== DAF-16/FOXO Controlled, germline Tumor affecting (dct-11), Caenorhabditis elegans ==

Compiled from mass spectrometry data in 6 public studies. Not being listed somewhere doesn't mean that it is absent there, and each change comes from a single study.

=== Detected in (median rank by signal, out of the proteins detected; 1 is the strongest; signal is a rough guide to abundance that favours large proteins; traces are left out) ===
intestine | #1200 of 1800 (1 study)
whole body | #3000 of 5100 (3 studies, 2500 to 3100)
whole animal | #4000 of 6000 (1 study)

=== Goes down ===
ncl-1 RNAi vs control RNAi at adult day 12 — whole adult Caenorhabditis elegans worms fed E. coli HT115 — 1.6-fold (n=5)
adult day 12 vs adult day 2, both control RNAi — whole adult Caenorhabditis elegans worms fed E. coli HT115 — 2.6-fold (n=5)
vhl-1(ok161) mutant vs wild type — young adult Caenorhabditis elegans worms — 5-fold (n=3)

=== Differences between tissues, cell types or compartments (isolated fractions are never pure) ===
gonad vs intestine, tissue pooled from five worms — Caenorhabditis elegans — quantified only in intestine, 5 worms (n=4)
gonad vs intestine — Caenorhabditis elegans — quantified only in intestine (n=3)